## Escherichia coli yraR (Putative NAD(P)-binding protein YraR)

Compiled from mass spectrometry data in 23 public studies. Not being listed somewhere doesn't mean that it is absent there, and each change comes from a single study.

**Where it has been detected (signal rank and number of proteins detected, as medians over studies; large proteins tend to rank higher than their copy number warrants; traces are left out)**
cultured cells  rank 1200 of 1900 (14 studies, middle half 1100 to 1300)
cultured cells (Escherichia coli with Escherichia phage hildybeyeler)  rank 1400 of 2400 (1 study)
biofilm  rank 1700 of 2500 (1 study)

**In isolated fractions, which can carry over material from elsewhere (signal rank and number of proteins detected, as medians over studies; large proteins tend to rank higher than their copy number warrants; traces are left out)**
cultured cells, membranes  rank 360 of 1300 (1 study)
cultured cells, protein aggregates  rank 640 of 2400 (1 study)

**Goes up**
periplasmic hGH production (PhoA signal peptide) vs empty vector [Escherichia coli W3110 Δrha cells carrying a rhamnose-inducible expression vector, grown in LB]: quantified only in PhoA-hGH (n=3)
early stationary phase vs exponential phase [Escherichia coli K-12 DH5α cells grown in M9LB medium]: 1.7× (n=3)
K4M* strain vs K4e parental strain, during mevalonate production [engineered formatotrophic Escherichia coli K4 strains carrying the mevalonate pathway plasmid]: 1.6× (n=4)

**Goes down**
aerobic vs anaerobic growth, wild type [Escherichia coli K-12 MG1655 cells grown in MOPS glucose minimal medium]: 1.8× (n=3)
hfq deletion vs wild type [Escherichia coli K-12 MG1655 cells grown in Gutnick minimal medium and nitrogen-starved for 24 h]: 1.8× (n=3)
corramycin (0.125x MIC) vs DMSO [Escherichia coli ATCC 25922 cells grown in LB to early stationary phase]: 1.8× (n=4)
evolved K4Me2 vs K4e parental strain, during mevalonate production [engineered formatotrophic Escherichia coli K4 strains carrying the mevalonate pathway plasmid]: 3.5× (n=4)

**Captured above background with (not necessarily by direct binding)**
Resc4 pull-down vs column without bait [soluble lysate of Escherichia coli on Ni-NTA columns]: quantified only in Resc4 bait (n=2)

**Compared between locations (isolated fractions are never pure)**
Tris/Triton X-100-soluble fraction vs Tris-soluble fraction [Escherichia coli K-12 MG1655 cells grown in LB to early stationary phase]: quantified only in Triton-soluble (n=3)